# mdt-10 – Mediator of RNA polymerase II transcription subunit 10, Caenorhabditis elegans [P45966]

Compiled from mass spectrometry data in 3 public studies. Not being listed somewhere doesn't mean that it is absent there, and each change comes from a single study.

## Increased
* ufd-3 mutant vs wild type [whole Caenorhabditis elegans worms]: 1.7x (n=3)

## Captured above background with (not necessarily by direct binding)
* DAF-16::TurboID pull-down vs control line pull-down, wild-type background [streptavidin pull-downs of biotinylated proteins from whole Caenorhabditis elegans animals]: quantified only in DAF-16 wild type (n=3)
* DAF-16::TurboID pull-down in daf-2(e1370) vs control line pull-down [streptavidin pull-downs of biotinylated proteins from whole Caenorhabditis elegans animals]: quantified only in DAF-16 daf-2 (n=3)
* TurboID::NPP-14 pull-down vs TurboID::PIE-1 3'UTR control [TurboID proximity-labelling pull-downs from adult Caenorhabditis elegans]: 3.3x (n=3)